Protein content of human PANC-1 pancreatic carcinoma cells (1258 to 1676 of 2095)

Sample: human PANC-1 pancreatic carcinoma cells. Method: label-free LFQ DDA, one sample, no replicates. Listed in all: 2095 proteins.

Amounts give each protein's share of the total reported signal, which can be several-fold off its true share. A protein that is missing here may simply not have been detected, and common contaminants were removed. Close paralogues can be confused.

Eukaryotic initiation factor 4A-II (EIF4A2): 57 ppm; COP9 signalosome complex subunit 2 (COPS2): 57 ppm; Nardilysin (NRDC): 57 ppm; Protein PBDC1 (PBDC1): 57 ppm; Zinc finger CCCH-type antiviral protein 1 (ZC3HAV1): 56 ppm; NADH dehydrogenase [ubiquinone] 1 alpha subcomplex subunit 8 (NDUFA8): 56 ppm; Ubiquitin-fold modifier-conjugating enzyme 1 (UFC1): 56 ppm; AP-3 complex subunit beta-1 (AP3B1): 56 ppm; Transcription factor A, mitochondrial (TFAM): 56 ppm; Cleavage stimulation factor subunit 2 (CSTF2): 56 ppm; Golgi resident protein GCP60 (ACBD3): 56 ppm; Calcium-binding protein 39 (CAB39): 56 ppm; Laminin subunit alpha-5 (LAMA5): 56 ppm; DBIRD complex subunit ZNF326 (ZNF326): 56 ppm; U6 snRNA-associated Sm-like protein LSm3 (LSM3): 56 ppm; Neutral amino acid transporter B(0) (SLC1A5): 56 ppm; Protein phosphatase 1 regulatory subunit 12A (PPP1R12A): 56 ppm; Oxysterol-binding protein 1 (OSBP): 56 ppm; Cytochrome c oxidase subunit 6C (COX6C): 56 ppm; Guanine nucleotide-binding protein G(I)/G(S)/G(O) subunit gamma-12 (GNG12): 56 ppm; Transcription elongation factor SPT6 (SUPT6H): 55 ppm; DNA fragmentation factor subunit alpha (DFFA): 55 ppm; Acetyl-CoA carboxylase 1 (ACACA): 55 ppm; ATPase GET3 (GET3): 55 ppm; Nucleolar transcription factor 1 (UBTF): 55 ppm; CAP-Gly domain-containing linker protein 1 (CLIP1): 55 ppm; Prostaglandin reductase 1 (PTGR1): 55 ppm; Transportin-3 (TNPO3): 55 ppm.
Very long-chain specific acyl-CoA dehydrogenase, mitochondrial (ACADVL): 55 ppm; Adhesion G protein-coupled receptor E5 (ADGRE5): 55 ppm; Ceramide synthase 2 (CERS2): 55 ppm; COP9 signalosome complex subunit 6 (COPS6): 55 ppm; WD repeat-containing protein 43 (WDR43): 55 ppm; Cartilage-associated protein (CRTAP): 55 ppm; Disintegrin and metalloproteinase domain-containing protein 10 (ADAM10): 54 ppm; Vesicle-trafficking protein SEC22b (SEC22B): 54 ppm; G-rich sequence factor 1 (GRSF1): 54 ppm; Glutathione S-transferase LANCL1 (LANCL1): 54 ppm; Dolichyl-diphosphooligosaccharide--protein glycosyltransferase subunit STT3A (STT3A): 54 ppm; Translocon-associated protein subunit alpha (SSR1): 54 ppm; Endothelin-converting enzyme 1 (ECE1): 53 ppm; BH3-interacting domain death agonist (BID): 53 ppm; Probable ATP-dependent RNA helicase DDX23 (DDX23): 53 ppm; Tubulin-specific chaperone E (TBCE): 53 ppm; Ribosome biogenesis regulatory protein homolog (RRS1): 53 ppm; AP-1 complex subunit gamma-1 (AP1G1): 53 ppm; U2 small nuclear ribonucleoprotein B'' (SNRPB2): 53 ppm; NADH dehydrogenase [ubiquinone] 1 alpha subcomplex assembly factor 2 (NDUFAF2): 53 ppm; DNA-directed RNA polymerases I, II, and III subunit RPABC3 (POLR2H): 53 ppm; AP-3 complex subunit delta-1 (AP3D1): 53 ppm; Laminin subunit beta-1 (LAMB1): 53 ppm; MOB kinase activator 1A (MOB1A): 53 ppm; Splicing factor 3B subunit 6 (SF3B6): 52 ppm; N-acetylgalactosaminyltransferase 7 (GALNT7): 52 ppm; Rho GTPase-activating protein 1 (ARHGAP1): 52 ppm; PHD finger-like domain-containing protein 5A (PHF5A): 52 ppm.
CD81 antigen (CD81): 52 ppm; Serine/threonine-protein phosphatase 2A 56 kDa regulatory subunit delta isoform (PPP2R5D): 52 ppm; Nuclear cap-binding protein subunit 1 (NCBP1): 52 ppm; Peptidyl-prolyl cis-trans isomerase NIMA-interacting 1 (PIN1): 52 ppm; Hepatoma-derived growth factor-related protein 2 (HDGFL2): 52 ppm; Proteasome subunit beta type-9 (PSMB9): 52 ppm; Ester hydrolase C11orf54 (C11orf54): 52 ppm; Pyruvate dehydrogenase protein X component, mitochondrial (PDHX): 52 ppm; Proteasome subunit beta type-8 (PSMB8): 52 ppm; Importin-4 (IPO4): 51 ppm; Prolyl 3-hydroxylase 2 (P3H2): 51 ppm; RNA-binding protein 12 (RBM12): 51 ppm; Luc7-like protein 3 (LUC7L3): 51 ppm; NEDD8-activating enzyme E1 catalytic subunit (UBA3): 51 ppm; Cation-dependent mannose-6-phosphate receptor (M6PR): 51 ppm; Beta-arrestin-1 (ARRB1): 51 ppm; Reticulon-3 (RTN3): 51 ppm; Myopalladin (MYPN): 51 ppm; Transforming acidic coiled-coil-containing protein 2 (TACC2): 51 ppm; Phosphomannomutase 2 (PMM2): 51 ppm; Neutral cholesterol ester hydrolase 1 (NCEH1): 51 ppm; High mobility group nucleosome-binding domain-containing protein 3 (HMGN3): 51 ppm; Protein NDRG3 (NDRG3): 51 ppm; Coatomer subunit zeta-1 (COPZ1): 51 ppm; Sec1 family domain-containing protein 1 (SCFD1): 50 ppm; Charged multivesicular body protein 4b (CHMP4B): 50 ppm; Trans-Golgi network integral membrane protein 2 (TGOLN2): 50 ppm; Endophilin-B1 (SH3GLB1): 50 ppm.
S-adenosylhomocysteine hydrolase-like protein 1 (AHCYL1): 50 ppm; Zinc finger CCCH domain-containing protein 15 (ZC3H15): 50 ppm; NADH dehydrogenase [ubiquinone] iron-sulfur protein 6, mitochondrial (NDUFS6): 50 ppm; Ribonucleoprotein PTB-binding 1 (RAVER1): 50 ppm; Semaphorin-4B (SEMA4B): 50 ppm; Vesicle-associated membrane protein 8 (VAMP8): 50 ppm; U6 snRNA-associated Sm-like protein LSm6 (LSM6): 50 ppm; Alpha-soluble NSF attachment protein (NAPA): 50 ppm; Ubiquitin-conjugating enzyme E2 C (UBE2C): 49 ppm; Tripeptidyl-peptidase 2 (TPP2): 49 ppm; Protein Red (IK): 49 ppm; Cytoplasmic dynein 1 light intermediate chain 2 (DYNC1LI2): 49 ppm; Endoribonuclease LACTB2 (LACTB2): 49 ppm; U6 snRNA-associated Sm-like protein LSm2 (LSM2): 49 ppm; Elongation factor G, mitochondrial (GFM1): 49 ppm; ATP-dependent RNA helicase DDX19A (DDX19A): 49 ppm; Serine/threonine-protein phosphatase 2A activator (PTPA): 49 ppm; Cell cycle and apoptosis regulator protein 2 (CCAR2): 49 ppm; Deoxyribonuclease TATDN1 (TATDN1): 48 ppm; 45 kDa calcium-binding protein (SDF4): 48 ppm; 5-hydroxymethyl-dUMP N-hydrolase (DNPH1): 48 ppm; Protein NipSnap homolog 2 (NIPSNAP2): 48 ppm; NADH dehydrogenase [ubiquinone] 1 beta subcomplex subunit 10 (NDUFB10): 48 ppm; Xaa-Pro aminopeptidase 1 (XPNPEP1): 48 ppm; Na(+)/H(+) exchange regulatory cofactor NHE-RF2 (NHERF2): 48 ppm; COP9 signalosome complex subunit 4 (COPS4): 47 ppm; Serine/arginine-rich splicing factor 10 (SRSF10): 47 ppm; GTP-binding protein 4 (GTPBP4): 47 ppm.
Sterol-4-alpha-carboxylate 3-dehydrogenase, decarboxylating (NSDHL): 47 ppm; Tyrosine-protein phosphatase non-receptor type 11 (PTPN11): 47 ppm; YTH domain-containing family protein 3 (YTHDF3): 47 ppm; m7GpppX diphosphatase (DCPS): 47 ppm; Proteasome activator complex subunit 3 (PSME3): 47 ppm; Glutathione reductase, mitochondrial (GSR): 46 ppm; 1,4-alpha-glucan-branching enzyme (GBE1): 46 ppm; Ubiquitin recognition factor in ER-associated degradation protein 1 (UFD1): 46 ppm; Exportin-5 (XPO5): 46 ppm; FAS-associated factor 2 (FAF2): 46 ppm; C-terminal-binding protein 2 (CTBP2): 46 ppm; ATP synthase F(0) complex subunit g, mitochondrial (ATP5MG): 46 ppm; Tumor protein D52 (TPD52): 46 ppm; Nuclear pore complex protein Nup205 (NUP205): 46 ppm; CUGBP Elav-like family member 1 (CELF1): 46 ppm; Importin subunit alpha-5 (KPNA1): 45 ppm; Ribosomal protein S6 kinase alpha-1 (RPS6KA1): 45 ppm; Glutathione S-transferase kappa 1 (GSTK1): 45 ppm; U4/U6 small nuclear ribonucleoprotein Prp4 (PRPF4): 45 ppm; U4/U6.U5 tri-snRNP-associated protein 1 (SART1): 45 ppm; Bleomycin hydrolase (BLMH): 45 ppm; Ethylmalonyl-CoA decarboxylase (ECHDC1): 45 ppm; Alpha-ketoglutarate dehydrogenase component 4 (KGD4): 45 ppm; Dihydropyrimidinase-related protein 3 (DPYSL3): 45 ppm; NAD(P) transhydrogenase, mitochondrial (NNT): 45 ppm; Glia maturation factor beta (GMFB): 45 ppm; ATP-dependent RNA helicase DDX18 (DDX18): 45 ppm; ATP-dependent RNA helicase DDX39A (DDX39A): 45 ppm.
Dynein light chain Tctex-type 1 (DYNLT1): 44 ppm; Prolyl endopeptidase (PREP): 44 ppm; Neurolysin, mitochondrial (NLN): 44 ppm; COP9 signalosome complex subunit 5 (COPS5): 44 ppm; Acireductone dioxygenase (ADI1): 44 ppm; ADP-ribosylation factor-like protein 8A (ARL8A): 44 ppm; Mitochondrial glutamate carrier 1 (SLC25A22): 44 ppm; Probable ATP-dependent RNA helicase DDX27 (DDX27): 44 ppm; DnaJ homolog subfamily C member 7 (DNAJC7): 44 ppm; Isopentenyl-diphosphate Delta-isomerase 1 (IDI1): 44 ppm; AP-2 complex subunit alpha-2 (AP2A2): 44 ppm; ADP-ribosylation factor-like protein 3 (ARL3): 44 ppm; ADP/ATP translocase 3 (SLC25A6): 44 ppm; Serine/threonine-protein kinase N2 (PKN2): 44 ppm; Zinc finger RNA-binding protein (ZFR): 43 ppm; Toll-interacting protein (TOLLIP): 43 ppm; N-myc-interactor (NMI): 43 ppm; AP-1 complex subunit mu-1 (AP1M1): 43 ppm; FLYWCH family member 2 (FLYWCH2): 43 ppm; Protein LSM14 homolog A (LSM14A): 43 ppm; Transformer-2 protein homolog alpha (TRA2A): 43 ppm; Charged multivesicular body protein 5 (CHMP5): 42 ppm; H/ACA ribonucleoprotein complex subunit 2 (NHP2): 42 ppm; Reticulocalbin-2 (RCN2): 42 ppm; Histone deacetylase 2 (HDAC2): 42 ppm; Hydroxyacyl-coenzyme A dehydrogenase, mitochondrial (HADH): 42 ppm; Survival of motor neuron-related-splicing factor 30 (SMNDC1): 42 ppm; Cullin-3 (CUL3): 42 ppm.
Serum paraoxonase/arylesterase 2 (PON2): 42 ppm; H/ACA ribonucleoprotein complex subunit 3 (NOP10): 42 ppm; Dolichyl-diphosphooligosaccharide--protein glycosyltransferase subunit DAD1 (DAD1): 42 ppm; Protein MEMO1 (MEMO1): 41 ppm; RUN and FYVE domain-containing protein 1 (RUFY1): 41 ppm; Signal peptide peptidase (HM13): 41 ppm; Peptidyl-prolyl cis-trans isomerase FKBP9 (FKBP9): 41 ppm; Inositol-3-phosphate synthase 1 (ISYNA1): 41 ppm; Condensin complex subunit 1 (NCAPD2): 41 ppm; Endoplasmic reticulum-Golgi intermediate compartment protein 1 (ERGIC1): 41 ppm; Protein dpy-30 homolog (DPY30): 41 ppm; KIF-binding protein (KIFBP): 41 ppm; E3 ubiquitin-protein ligase CHIP (STUB1): 41 ppm; Phosphoribosyl pyrophosphate synthase-associated protein 1 (PRPSAP1): 41 ppm; Protein unc-45 homolog A (UNC45A): 41 ppm; Pre-mRNA-processing factor 40 homolog A (PRPF40A): 41 ppm; Serine/threonine-protein phosphatase 5 (PPP5C): 41 ppm; Protein LZIC (LZIC): 41 ppm; Long-chain-fatty-acid--CoA ligase 4 (ACSL4): 41 ppm; ADP-ribosylation factor 5 (ARF5): 41 ppm; H/ACA ribonucleoprotein complex subunit 1 (GAR1): 40 ppm; Protein CutA (CUTA): 40 ppm; Ubiquitin-like-conjugating enzyme ATG3 (ATG3): 40 ppm; PDZ and LIM domain protein 5 (PDLIM5): 40 ppm; Ubiquitin-like domain-containing CTD phosphatase 1 (UBLCP1): 40 ppm; Inhibitor of nuclear factor kappa-B kinase-interacting protein (IKBIP): 40 ppm; TIR domain-containing adapter molecule 2 (TICAM2/TMED7): 40 ppm; RNA-binding protein with serine-rich domain 1 (RNPS1): 40 ppm.
GTP-binding protein Rheb (RHEB): 40 ppm; Neuroplastin (NPTN): 40 ppm; Immunoglobulin-binding protein 1 (IGBP1): 40 ppm; Sodium/potassium-transporting ATPase subunit beta-1 (ATP1B1): 40 ppm; Glycerol-3-phosphate phosphatase (PGP): 40 ppm; Small nuclear ribonucleoprotein G (SNRPG/SNRPGP15): 39 ppm; Epoxide hydrolase 1 (EPHX1): 39 ppm; Serine/arginine-rich splicing factor 5 (SRSF5): 39 ppm; NADH-cytochrome b5 reductase 3 (CYB5R3): 39 ppm; Protein tyrosine phosphatase type IVA 2 (PTP4A2): 39 ppm; Hepatocyte growth factor-regulated tyrosine kinase substrate (HGS): 39 ppm; 3'(2'),5'-bisphosphate nucleotidase 1 (BPNT1): 39 ppm; ATP synthase F(0) complex subunit k, mitochondrial (ATP5MK): 39 ppm; Plastin-1 (PLS1): 39 ppm; Crk-like protein (CRKL): 39 ppm; Protein phosphatase 3 catalytic subunit alpha (PPP3CA/PPP3CB): 38 ppm; Protein FAM98B (FAM98B): 38 ppm; Protein kinase C iota type (PRKCI): 38 ppm; Mitochondrial 2-oxoglutarate/malate carrier protein (SLC25A11): 38 ppm; 2',3'-cyclic-nucleotide 3'-phosphodiesterase (CNP): 38 ppm; RNA-binding protein RO60 (RO60): 38 ppm; Y-box-binding protein 3 (YBX3): 38 ppm; DNA mismatch repair protein Msh2 (MSH2): 38 ppm; WD repeat-containing protein 82 (WDR82): 38 ppm; Thymidine kinase, cytosolic (TK1): 38 ppm; Putative hydrolase DDAH2 (DDAH2): 37 ppm; Cell division cycle 5-like protein (CDC5L): 37 ppm; DNA-directed RNA polymerases I, II, and III subunit RPABC1 (POLR2E): 37 ppm.
Poly(A)-specific ribonuclease PARN (PARN): 37 ppm; DNA-directed RNA polymerase II subunit RPB2 (POLR2B): 37 ppm; Non-selective voltage-gated ion channel VDAC3 (VDAC3): 37 ppm; Protein phosphatase 1 regulatory subunit 14B (PPP1R14B): 37 ppm; Mitochondrial import inner membrane translocase subunit Tim8 A (TIMM8A): 37 ppm; DNA-directed RNA polymerase I subunit RPA34 (POLR1G): 37 ppm; Tyrosine-protein phosphatase non-receptor type 1 (PTPN1): 37 ppm; Multifunctional methyltransferase subunit TRM112-like protein (TRMT112): 37 ppm; Mothers against decapentaplegic homolog 3 (SMAD3/SMAD2): 37 ppm; ADP-ribosylation factor GTPase-activating protein 1 (ARFGAP1): 37 ppm; Deoxycytidylate deaminase (DCTD): 37 ppm; Chromobox protein homolog 1 (CBX1): 36 ppm; BUB3-interacting and GLEBS motif-containing protein ZNF207 (ZNF207): 36 ppm; Beta-catenin-like protein 1 (CTNNBL1): 36 ppm; Ribosome production factor 2 homolog (RPF2): 36 ppm; Probable rRNA-processing protein EBP2 (EBNA1BP2): 36 ppm; Protein SON (SON): 36 ppm; Signal recognition particle subunit SRP54 (SRP54): 36 ppm; Small ribosomal subunit protein uS7m (MRPS7): 36 ppm; Leucine-rich repeat-containing protein 40 (LRRC40): 36 ppm; WW domain-binding protein 11 (WBP11): 36 ppm; Ubiquitin-associated protein 2 (UBAP2): 36 ppm; Cytochrome c oxidase assembly factor 4 homolog, mitochondrial (COA4): 36 ppm; DnaJ homolog subfamily B member 6 (DNAJB6): 36 ppm; Pleiotropic regulator 1 (PLRG1): 36 ppm; Beta-hexosaminidase subunit alpha (HEXA): 36 ppm; Transmembrane 9 superfamily member 2 (TM9SF2): 36 ppm; Paraspeckle component 1 (PSPC1): 36 ppm.
Rho GTPase-activating protein 29 (ARHGAP29): 36 ppm; Multifunctional procollagen lysine hydroxylase and glycosyltransferase LH3 (PLOD3): 35 ppm; Protein transport protein Sec24B (SEC24B): 35 ppm; Acyl-coenzyme A thioesterase 13 (ACOT13): 35 ppm; Superkiller complex protein 8 (SKIC8): 35 ppm; Coiled-coil domain-containing protein 6 (CCDC6): 35 ppm; Metastasis-associated protein MTA2 (MTA2): 35 ppm; Peptidyl-prolyl cis-trans isomerase NIMA-interacting 4 (PIN4): 35 ppm; Hydroxysteroid dehydrogenase-like protein 2 (HSDL2): 35 ppm; Ubiquitin carboxyl-terminal hydrolase 10 (USP10): 35 ppm; Fructose-2,6-bisphosphatase TIGAR (TIGAR): 35 ppm; Protein transport protein Sec23B (SEC23B): 35 ppm; Eukaryotic translation elongation factor 1 epsilon-1 (EEF1E1): 35 ppm; NIF3-like protein 1 (NIF3L1): 35 ppm; Adenosine 5'-monophosphoramidase HINT2 (HINT2): 35 ppm; MMS19 nucleotide excision repair protein homolog (MMS19): 35 ppm; General transcription factor IIF subunit 2 (GTF2F2): 35 ppm; Cytochrome c oxidase subunit NDUFA4 (NDUFA4): 35 ppm; KH domain-containing RNA-binding protein QKI (QKI): 35 ppm; Adaptin ear-binding coat-associated protein 2 (NECAP2): 35 ppm; NADPH--cytochrome P450 reductase (POR): 35 ppm; RNA-binding protein 42 (RBM42): 35 ppm; Mitochondrial import receptor subunit TOM34 (TOMM34): 34 ppm; Leucyl-cystinyl aminopeptidase (LNPEP): 34 ppm; Toll-like receptor 5 (TLR5): 34 ppm; Dolichyl-diphosphooligosaccharide--protein glycosyltransferase subunit STT3B (STT3B): 34 ppm; G2/mitotic-specific cyclin-B1 (CCNB1): 34 ppm; Heat shock factor-binding protein 1 (HSBP1): 34 ppm.
Phosphoacetylglucosamine mutase (PGM3): 34 ppm; Bifunctional 3'-phosphoadenosine 5'-phosphosulfate synthase 1 (PAPSS1): 34 ppm; Actin-related protein 2/3 complex subunit 5-like protein (ARPC5L): 34 ppm; CCR4-NOT transcription complex subunit 1 (CNOT1): 34 ppm; Electrogenic aspartate/glutamate antiporter SLC25A13, mitochondrial (SLC25A13): 34 ppm; FAST kinase domain-containing protein 4 (TBRG4): 34 ppm; Catenin beta-1 (CTNNB1): 34 ppm; THUMP domain-containing protein 1 (THUMPD1): 34 ppm; Acyl-protein thioesterase 2 (LYPLA2): 34 ppm; Ribulose-phosphate 3-epimerase (RPE): 34 ppm; Heme oxygenase 2 (HMOX2): 34 ppm; Calcium/calmodulin-dependent protein kinase type II subunit delta (CAMK2D): 34 ppm; ATP-dependent RNA helicase DHX30 (DHX30): 34 ppm; Peptidyl-tRNA hydrolase 2, mitochondrial (PTRH2): 34 ppm; Serine/threonine-protein phosphatase 2A 65 kDa regulatory subunit A beta isoform (PPP2R1B): 34 ppm; F-box-like/WD repeat-containing protein TBL1XR1 (TBL1XR1): 34 ppm; Cleavage stimulation factor subunit 1 (CSTF1): 34 ppm; Programmed cell death protein 10 (PDCD10): 34 ppm; Chaperone Ric-8A (RIC8A): 33 ppm; Protein FAM162A (FAM162A): 33 ppm; Trafficking protein particle complex subunit 3 (TRAPPC3): 33 ppm; Regulator of G-protein signaling 10 (RGS10): 33 ppm; Alpha-2-macroglobulin receptor-associated protein (LRPAP1): 33 ppm; Protein RRP5 homolog (PDCD11): 33 ppm; Regulation of nuclear pre-mRNA domain-containing protein 1B (RPRD1B): 33 ppm; U6 snRNA-associated Sm-like protein LSm4 (LSM4): 33 ppm; CD109 antigen (CD109): 33 ppm; Spliceosome-associated protein CWC15 homolog (CWC15): 33 ppm.
F-box only protein 2 (FBXO2): 33 ppm; Nucleoredoxin (NXN): 33 ppm; Signal transducer and activator of transcription 5B (STAT5B/STAT5A): 33 ppm; Serine protease 23 (PRSS23): 33 ppm; Proteasome inhibitor PI31 subunit (PSMF1): 33 ppm; Dynactin subunit 4 (DCTN4): 33 ppm; Tax1-binding protein 3 (TAX1BP3): 33 ppm; Isocitrate dehydrogenase [NAD] subunit beta, mitochondrial (IDH3B): 33 ppm; c-Myc-binding protein (MYCBP): 32 ppm; Periodic tryptophan protein 1 homolog (PWP1): 32 ppm; Ran-binding protein 3 (RANBP3): 32 ppm; RNA polymerase II-associated factor 1 homolog (PAF1): 32 ppm; Pescadillo homolog (PES1): 32 ppm; Zinc finger protein-like 1 (ZFPL1): 32 ppm; ERBB receptor feedback inhibitor 1 (ERRFI1): 32 ppm; WW domain-containing transcription regulator protein 1 (WWTR1): 32 ppm; HBS1-like protein (HBS1L): 32 ppm; Rab3 GTPase-activating protein catalytic subunit (RAB3GAP1): 32 ppm; Torsin-1A-interacting protein 1 (TOR1AIP1): 32 ppm; UBX domain-containing protein 1 (UBXN1): 32 ppm; Protein transport protein Sec16A (SEC16A): 32 ppm; Protein lin-7 homolog C (LIN7C): 32 ppm; Constitutive coactivator of PPAR-gamma-like protein 1 (FAM120A): 32 ppm; Queuine tRNA-ribosyltransferase catalytic subunit 1 (QTRT1): 32 ppm; Carnitine O-palmitoyltransferase 2, mitochondrial (CPT2): 32 ppm; FMR1-interacting protein NUFIP2 (NUFIP2): 32 ppm; AP-2 complex subunit sigma (AP2S1): 31 ppm; Coiled-coil domain-containing protein 50 (CCDC50): 31 ppm.
Heterogeneous nuclear ribonucleoprotein L-like (HNRNPLL): 31 ppm; Proteasome adapter and scaffold protein ECM29 (ECPAS): 31 ppm; Integrin-linked kinase-associated serine/threonine phosphatase 2C (ILKAP): 31 ppm; Large ribosomal subunit protein uL15m (MRPL15): 31 ppm; Large ribosomal subunit protein uL3m (MRPL3): 31 ppm; Cell division cycle and apoptosis regulator protein 1 (CCAR1): 31 ppm; Astrocytic phosphoprotein PEA-15 (PEA15): 31 ppm; Intraflagellar transport protein 27 homolog (IFT27): 31 ppm; Dihydrolipoyllysine-residue succinyltransferase component of 2-oxoglutarate dehydrogenase complex, mitochondrial (DLST): 31 ppm; SNW domain-containing protein 1 (SNW1): 31 ppm; DnaJ homolog subfamily A member 3, mitochondrial (DNAJA3): 31 ppm; PDZ domain-containing protein GIPC1 (GIPC1): 31 ppm; Proteasome assembly chaperone 1 (PSMG1): 31 ppm; Dynein axonemal assembly factor 5 (DNAAF5): 31 ppm; ATP-binding cassette sub-family F member 3 (ABCF3): 31 ppm; Replication factor C subunit 2 (RFC2): 31 ppm; Translation initiation factor eIF2B subunit beta (EIF2B2): 31 ppm; NudC domain-containing protein 2 (NUDCD2): 30 ppm; Interferon-induced 35 kDa protein (IFI35): 30 ppm; Polyglutamine-binding protein 1 (PQBP1): 30 ppm; Serine/threonine-protein phosphatase 6 catalytic subunit (PPP6C): 30 ppm; Alpha-parvin (PARVA): 30 ppm; Serine/threonine-protein kinase 26 (STK26): 30 ppm; Pachytene checkpoint protein 2 homolog (TRIP13): 30 ppm; Tyrosine--tRNA ligase, mitochondrial (YARS2): 30 ppm; NADH dehydrogenase [ubiquinone] flavoprotein 1, mitochondrial (NDUFV1): 30 ppm; Pentatricopeptide repeat-containing protein 1, mitochondrial (PTCD1): 30 ppm; Ubiquitin domain-containing protein UBFD1 (UBFD1): 30 ppm.
von Willebrand factor A domain-containing protein 1 (VWA1): 30 ppm; Translation initiation factor eIF2B subunit alpha (EIF2B1): 30 ppm; Synaptobrevin homolog YKT6 (YKT6): 30 ppm; Coatomer subunit gamma-2 (COPG2): 30 ppm; Nucleolar complex protein 2 homolog (NOC2L): 29 ppm; Vacuolar protein sorting-associated protein 28 homolog (VPS28): 29 ppm; Urokinase-type plasminogen activator (PLAU): 29 ppm; Nuclear pore complex protein Nup214 (NUP214): 29 ppm; Procollagen galactosyltransferase 1 (COLGALT1): 29 ppm; Ribosyldihydronicotinamide dehydrogenase [quinone] (NQO2): 29 ppm; SHC-transforming protein 1 (SHC1): 29 ppm; Integrin beta-5 (ITGB5): 29 ppm; Extended synaptotagmin-2 (ESYT2): 29 ppm; Thymocyte nuclear protein 1 (THYN1): 29 ppm; Nuclear pore complex protein Nup160 (NUP160): 29 ppm; V-type proton ATPase subunit G 1 (ATP6V1G1): 29 ppm; Ras-related protein Ral-B (RALB): 29 ppm; NEDD8-activating enzyme E1 regulatory subunit (NAE1): 29 ppm; Calcium-binding and coiled-coil domain-containing protein 2 (CALCOCO2): 29 ppm; Dipeptidyl peptidase 9 (DPP9): 29 ppm; Rho GTPase-activating protein 17 (ARHGAP17): 29 ppm; AP-3 complex subunit mu-1 (AP3M1): 29 ppm; Centromere/kinetochore protein zw10 homolog (ZW10): 29 ppm; Elongation factor Ts, mitochondrial (TSFM): 29 ppm; STE20-like serine/threonine-protein kinase (SLK): 29 ppm; ATP-dependent 6-phosphofructokinase, muscle type (PFKM): 29 ppm; Uroporphyrinogen decarboxylase (UROD): 29 ppm; Phosphomevalonate kinase (PMVK): 29 ppm.
Semaphorin-3C (SEMA3C): 29 ppm; Pyrroline-5-carboxylate reductase 3 (PYCR3): 29 ppm; Mitochondrial disaggregase (CLPB): 28 ppm; Small acidic protein (SMAP): 28 ppm; Serine/threonine-protein phosphatase PP1-gamma catalytic subunit (PPP1CC): 28 ppm; Nucleoporin Nup43 (NUP43): 28 ppm; Oxidized purine nucleoside triphosphate hydrolase (NUDT1): 28 ppm; Isochorismatase domain-containing protein 2 (ISOC2): 28 ppm; Carboxymethylenebutenolidase homolog (CMBL): 28 ppm; Ras suppressor protein 1 (RSU1): 28 ppm; ATP-binding cassette sub-family D member 3 (ABCD3): 28 ppm; Inactive C-alpha-formylglycine-generating enzyme 2 (SUMF2): 28 ppm; Tumor susceptibility gene 101 protein (TSG101): 28 ppm; Protein O-glucosyltransferase 3 (POGLUT3): 28 ppm; Serine/threonine-protein phosphatase 2A 55 kDa regulatory subunit B alpha isoform (PPP2R2A): 28 ppm; Alpha-globin transcription factor CP2 (TFCP2): 28 ppm; 3-hydroxyisobutyrate dehydrogenase, mitochondrial (HIBADH): 28 ppm; Polyadenylate-binding protein-interacting protein 1 (PAIP1): 28 ppm; U3 small nucleolar RNA-associated protein 18 homolog (UTP18): 28 ppm; Cullin-1 (CUL1): 28 ppm; Growth/differentiation factor 15 (GDF15): 28 ppm; Protein HEXIM1 (HEXIM1): 28 ppm; Cytosolic Fe-S cluster assembly factor NUBP1 (NUBP1): 27 ppm; PRKC apoptosis WT1 regulator protein (PAWR): 27 ppm; Mitochondrial-processing peptidase subunit alpha (PMPCA): 27 ppm; Peptidyl-prolyl cis-trans isomerase D (PPID): 27 ppm; Peptidyl-prolyl cis-trans isomerase C (PPIC): 27 ppm.